**Arabidopsis thaliana At3g17380 (TRAF-like family protein)**

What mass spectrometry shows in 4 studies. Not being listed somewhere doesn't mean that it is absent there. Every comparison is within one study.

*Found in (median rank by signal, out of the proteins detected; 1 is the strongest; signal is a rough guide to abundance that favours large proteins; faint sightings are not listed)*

- leaf — rank 1800 of 4300 (1 study)
- root — rank 3200 of 7100 (2 studies, 3000 to 3300)

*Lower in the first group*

- ciaf1-1 mutant vs wild type Col-0, in leaves of mature rosette of Arabidopsis thaliana: 1.6× (n=2)
- 10 mM KNO3 vs 1 mM KNO3, in Col-0 wild type, in roots of 11-day-old Arabidopsis thaliana seedlings: 2.5× (n=4)